# NUDT15, Nucleotide triphosphate diphosphatase NUDT15 in Homo sapiens [Q9NV35] (entries 1 to 162 of 325)

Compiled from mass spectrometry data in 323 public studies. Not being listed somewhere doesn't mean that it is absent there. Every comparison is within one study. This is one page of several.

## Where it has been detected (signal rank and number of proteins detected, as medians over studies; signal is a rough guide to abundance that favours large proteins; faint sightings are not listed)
trophectoderm-like cells | #1600 of 8600 (1 study)
SQ20B cells | #1200 of 3200 (1 study)
MEL202 R625G-DEG cells | #2000 of 7900 (1 study)
K029A cells | #2000 of 6600 (1 study)
Capan-2 cells | #1900 of 4900 (1 study)
BxPC-3 cells | #1700 of 3400 (2 studies)
DLD-1 cells | #2300 of 6400 (4 studies, 2000 to 3400)
SW1990 cells | #2500 of 7000 (1 study)
naive pluripotent stem cells | #2000 of 4300 (1 study)
colorectal cancer organoid cells | #2100 of 4700 (2 studies, 2000 to 2200)
trophoblast stem cells | #2000 of 4400 (1 study)
SCaBER cells | #2300 of 5400 (1 study)
umbilical vein endothelial cells | #2500 of 6500 (1 study)
transplanted colon organoids | #2200 of 4700 (1 study)
HEK293T cells (Homo sapiens with Severe acute respiratory syndrome coronavirus 2) | #2300 of 5200 (1 study)
BLM cells | #2800 of 7700 (1 study)
SW48 cells | #1900 of 3400 (1 study)
iPSC-derived myoblasts | #2500 of 5700 (1 study)
SK-MEL-147 cells | #3000 of 8000 (1 study)
telencephalic organoids | #2600 of 5900 (1 study)
jejunal enteroids | #2800 of 6700 (1 study)
BeWo b30 cells | #2200 of 4000 (1 study)
SNU-C5 cells (Homo sapiens with Escherichia coli) | #3300 of 9100 (1 study)
SK-BR-3 cells | #2600 of 5700 (2 studies, 1800 to 3400)
SW480 cells | #3200 of 8500 (3 studies, 1200 to 3900)
NT2-D1 cells | #2400 of 4800 (1 study)
HPAF-II cells | #2500 of 4900 (1 study)
dermal microvascular endothelial cells | #2900 of 6500 (1 study)
colon cancer cells | #2800 of 6100 (1 study)
pancreatic cancer cells | #2900 of 6300 (1 study)
SNU-C5 cells | #3200 of 8000 (1 study)
HK-2 cells (Homo sapiens with Severe acute respiratory syndrome coronavirus 2) | #2400 of 4300 (1 study)
HPNE cells | #2600 of 4900 (1 study)
2102Ep cells | #2100 of 3200 (1 study)
JSQ-3 cells | #2100 of 3300 (1 study)
MDA-MB-231-LM2 cells | #2800 of 5600 (1 study)
keratinocytes | #2400 of 4100 (2 studies)
LS1034 cells | #3400 of 7900 (1 study)
HCT116 cells | #3200 of 7100 (12 studies, middle half 2900 to 3400)
Huh7 cells | #3600 of 9000 (4 studies, 2600 to 4100)
MO3.13 cells | #2200 of 3200 (1 study)
ABC-1 cells | #2200 of 3300 (1 study)
Ishikawa cells | #2400 of 3900 (1 study)
iPSC-derived astrocytes (Homo sapiens with JC polyomavirus) | #3400 of 7600 (1 study)
RKO cells | #3300 of 7100 (4 studies, 1800 to 4000)
intestinal epithelial cell monolayers | #2900 of 5500 (1 study)
lymphoma cell lines | #3700 of 9100 (1 study)
double-positive cells | #3000 of 5800 (1 study)
SK-MEL-2 cells | #3500 of 8000 (1 study)
embryonic stem cells | #3600 of 8100 (4 studies, 2000 to 4600)
N/TERT keratinocytes | #2700 of 4700 (1 study)
hESC-derived organoids | #3400 of 7200 (1 study)
HPAC cells | #3100 of 6100 (1 study)
RPE1 cells | #2900 of 5100 (2 studies, 2500 to 3200)
TIG-3 cells | #3300 of 6700 (1 study)
A549-ACE2 cells (Homo sapiens with Severe acute respiratory syndrome-related coronavirus) | #2800 of 4800 (1 study)
ChiPS4 cells | #2500 of 3900 (1 study)
stratum corneum | #2400 of 3500 (1 study)
Panc 10.05 cells | #3000 of 5500 (1 study)
MelJuSo cells | #3300 of 6700 (1 study)
A431 cells | #3700 of 7900 (1 study)
A375 cells | #3200 of 6100 (7 studies, 2000 to 3800)
1321N1 cells | #4300 of 11000 (1 study)
JeKo-1 cells | #3100 of 5500 (1 study)
HEK293 cells | #3600 of 7400 (18 studies, middle half 2700 to 4800)
glioblastoma cells | #3500 of 7200 (1 study)
1BR3-hTERT cells | #3600 of 7400 (1 study)
Huh7 xenograft tumor (Homo sapiens with Mus musculus) | #2800 of 4400 (1 study)
U937 cells | #2900 of 4900 (3 studies, 1900 to 3400)
Ewing sarcoma cells | #3600 of 7300 (1 study)
MIA PaCa-2 cells | #3300 of 6100 (3 studies, 3200 to 4800)
A549-ACE2 cells (Homo sapiens with Severe acute respiratory syndrome coronavirus 2) | #3100 of 5400 (2 studies, 2300 to 3900)
UM-UC-3 cells | #3000 of 5200 (1 study)
VCaP cells | #3600 of 7100 (1 study)
A549 cells (Homo sapiens with Influenza A virus) | #3600 of 7300 (2 studies, 3100 to 4200)
ML-2 cells | #3200 of 5800 (1 study)
WM239A cells | #3600 of 7200 (1 study)
SK-OV-3 cells | #2700 of 3900 (1 study)
Flp-In T-REx 293 cells | #3900 of 8300 (1 study)
pericytes (Homo sapiens with Severe acute respiratory syndrome coronavirus 2) | #3500 of 6500 (1 study)
anterior lens capsule | #3200 of 5500 (1 study)
HEK293T cells | #3400 of 6200 (23 studies, middle half 2300 to 3800)
A549-ACE2 cells | #3200 of 5400 (2 studies, 2400 to 3900)
HepG2 cells | #3800 of 7800 (9 studies, middle half 2600 to 4800)
BT-549 cells | #3700 of 7200 (2 studies, 3200 to 4200)
neurons | #3300 of 5800 (1 study)
dental pulp stem cells | #2900 of 4400 (1 study)
HT-29 cells | #3900 of 8300 (4 studies, 2400 to 4600)
A1847 cells | #2900 of 4400 (1 study)
iPSC-derived cardiac cells | #3600 of 6800 (1 study)
OECM-1 cells | #3600 of 6700 (1 study)
HaCaT cells | #3800 of 7500 (4 studies, 730 to 4200)
pluripotent stem cells | #3300 of 5600 (1 study)
OCI-AML2 cells | #2900 of 4400 (1 study)
LNCaP cells | #3800 of 7600 (2 studies, 2800 to 4800)
HAP1 cells | #3700 of 7100 (6 studies, 3200 to 4700)
SUM159PT cells | #3300 of 5600 (2 studies, 3200 to 3300)
PLB-985 cells | #3400 of 5900 (1 study)
pericytes (Homo sapiens with Human immunodeficiency virus 1 with Severe acute respiratory syndrome coronavirus 2) | #3600 of 6500 (1 study)
induced pluripotent stem cells | #4000 of 7900 (10 studies, middle half 3100 to 4900)
OVCAR-8 cells | #3500 of 6300 (2 studies, 3500 to 3600)
HL-60 cells | #3300 of 5500 (4 studies, 2400 to 3700)
RS4;11 cells | #3400 of 5800 (1 study)
MCF7 cells | #3800 of 7000 (10 studies, middle half 3100 to 4800)
HEK293A cells | #3000 of 4400 (1 study)
T-REx-293 cells | #3800 of 7100 (2 studies, 2600 to 4900)
GP2d cells | #3600 of 6200 (1 study)
U2OS cells | #3900 of 7400 (5 studies, 1900 to 6000)
GAMG cells | #3800 of 7000 (2 studies, 3800 to 3900)
A549 cells | #4000 of 7700 (10 studies, middle half 3400 to 4300)
PANC-1 cells | #4100 of 7800 (3 studies, 2900 to 4800)
bronchial epithelial cells (Homo sapiens with Severe acute respiratory syndrome coronavirus 2) | #3400 of 5400 (1 study)
K562 cells | #3900 of 6900 (9 studies, middle half 2300 to 4300)
iPSC-derived cardiomyocytes | #4300 of 8600 (2 studies, 1900 to 6700)
PL-21 cells | #3500 of 5700 (1 study)
MRC-5 cells (Homo sapiens with Simian adenovirus Y25 with Severe acute respiratory syndrome coronavirus 2) | #3600 of 5900 (1 study)
LM3 cells | #3400 of 5300 (1 study)
SH-SY5Y cells | #4400 of 8700 (7 studies, 2700 to 5500)
bronchial epithelial cells (Homo sapiens with Severe acute respiratory syndrome-related coronavirus) | #3500 of 5400 (1 study)
EGI-1 cells | #3600 of 5800 (1 study)
SK-MEL-28 cells | #4900 of 11000 (1 study)
NB4 cells | #3600 of 6000 (1 study)
bronchial epithelial cells | #3500 of 5500 (1 study)
jejunal mucosa | #3800 of 6400 (1 study)
LPS141 cells | #4300 of 8200 (1 study)
OCI-Ly1 cells | #4200 of 7900 (1 study)
skin organoid epidermis | #4000 of 7100 (1 study)
sperm | #3900 of 6800 (2 studies, 2900 to 4900)
HFFF-TERT fibroblasts (Homo sapiens with human cytomegalovirus) | #4100 of 7300 (1 study)
Ramos cells | #3900 of 6600 (1 study)
placenta barrier model | #4000 of 7000 (1 study)
renal proximal tubular epithelial cells | #3900 of 6400 (1 study)
melanoma cells | #4200 of 7400 (1 study)
renal proximal tubular epithelial cells (Homo sapiens with BK polyomavirus) | #3900 of 6400 (1 study)
enteroids | #3900 of 6300 (1 study)
MOLM-13 cells | #3700 of 5800 (3 studies, 1900 to 3900)
tumor pericytes | #3600 of 5600 (1 study)
NB1 cells | #4500 of 8300 (2 studies, 4300 to 4600)
HFFF-TERT fibroblasts (Homo sapiens with Human betaherpesvirus 5) | #4300 of 7800 (1 study)
A549 cells (Homo sapiens with Influenza B virus) | #3600 of 5300 (1 study)
Calu-3 cells (Homo sapiens with Severe acute respiratory syndrome coronavirus 2) | #4200 of 7400 (2 studies, 3900 to 4600)
HFFF2 cells | #4000 of 6700 (1 study)
Huh7 cells (Homo sapiens with MERS coronavirus) | #4100 of 6900 (1 study)
HT-1080 cells | #4600 of 8500 (2 studies, 3700 to 5400)
Kasumi-1 cells | #3800 of 5900 (1 study)
MRC-5 cells | #3800 of 5900 (1 study)
organotypic epidermis | #4100 of 6700 (1 study)
Jurkat cells | #4100 of 6700 (10 studies, middle half 3700 to 4700)
Caco-2 cells (Homo sapiens with Severe acute respiratory syndrome coronavirus 2) | #3900 of 6100 (2 studies, 3000 to 4900)
mobilized peripheral blood CD34+ cells | #4600 of 8300 (1 study)
SKOV3-IP1 cells | #4000 of 6300 (1 study)
KCNR cells | #4700 of 8700 (1 study)
aortic smooth muscle cells | #3700 of 5300 (1 study)
U251 cells | #3700 of 5400 (1 study)
pericytes | #4100 of 6500 (1 study)
NCI-H2030 cells | #4500 of 7900 (1 study)
cancer cell lines | #4400 of 7300 (1 study)
BT-474 cells | #4500 of 7700 (2 studies, 3500 to 5500)
T47D cells | #4000 of 6200 (2 studies, 3600 to 4400)
neural progenitor cells | #4400 of 7300 (3 studies, 2000 to 4800)
H441 cells | #4500 of 7600 (1 study)
MDA-MB-231 cells | #4200 of 6600 (9 studies, middle half 3900 to 4200)